PF3D7_1323900 (Protein BCP1, putative) in Plasmodium falciparum

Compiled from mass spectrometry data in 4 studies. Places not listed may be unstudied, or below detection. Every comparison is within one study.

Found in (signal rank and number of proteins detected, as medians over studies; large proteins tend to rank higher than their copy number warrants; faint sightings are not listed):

• gametocytes | rank 1500 of 4300 (1 study)
• asexual blood stage (Plasmodium falciparum with Homo sapiens) | rank 2000 of 5900 (1 study)
• cultured cells | rank 1800 of 3800 (2 studies, 1100 to 2500)
• stage V gametocytes | rank 1400 of 2300 (1 study)

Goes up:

• GID2 knockout vs wild type — Plasmodium falciparum parasites in cultured human red blood cells, whole cell lysate — 2.3-fold (n=5)